== Heat shock 70 kDa protein-like (LOC121393044) in Xenopus laevis ==

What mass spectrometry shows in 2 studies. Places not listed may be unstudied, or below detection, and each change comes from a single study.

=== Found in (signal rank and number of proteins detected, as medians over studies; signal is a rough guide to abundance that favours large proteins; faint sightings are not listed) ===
* oocytes | rank 320 of 5100 (1 study)

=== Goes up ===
* dexamethasone (16 h) vs not induced — Xenopus laevis A6-MCI kidney epithelial cells (inducible Multicilin) — quantified only in 16 h (n=3)
* dexamethasone (24 h) vs not induced — Xenopus laevis A6-MCI kidney epithelial cells (inducible Multicilin) — quantified only in 24 h (n=3)
* dexamethasone (48 h) vs not induced — Xenopus laevis A6-MCI kidney epithelial cells (inducible Multicilin) — quantified only in 48 h (n=3)
* dexamethasone (72 h) vs not induced — Xenopus laevis A6-MCI kidney epithelial cells (inducible Multicilin) — quantified only in 72 h (n=3)